**C1QC – Adiponectin B in Equus caballus**

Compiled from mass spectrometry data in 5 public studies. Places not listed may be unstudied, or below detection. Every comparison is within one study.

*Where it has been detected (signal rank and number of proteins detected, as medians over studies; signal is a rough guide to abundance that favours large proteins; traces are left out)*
  articular cartilage — no. 380 of 3000 (1 study)
  deep digital flexor tendon — no. 920 of 3900 (1 study)
  superficial digital flexor tendon — no. 1500 of 4600 (1 study)
  common digital extensor tendon — no. 1800 of 3800 (1 study)
  right atrium — no. 2300 of 3900 (2 studies, 1800 to 2700)
  left atrium — no. 2500 of 3800 (2 studies, 2100 to 3000)
  right ventricle — no. 2900 of 4600 (1 study)

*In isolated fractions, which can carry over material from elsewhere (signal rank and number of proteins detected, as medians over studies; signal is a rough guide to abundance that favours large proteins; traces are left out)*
  blood plasma, depleted of abundant proteins — no. 120 of 930 (1 study)

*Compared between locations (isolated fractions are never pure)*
  Equus caballus; deep digital flexor tendon vs common digital extensor tendon: 2.7× higher (n=19)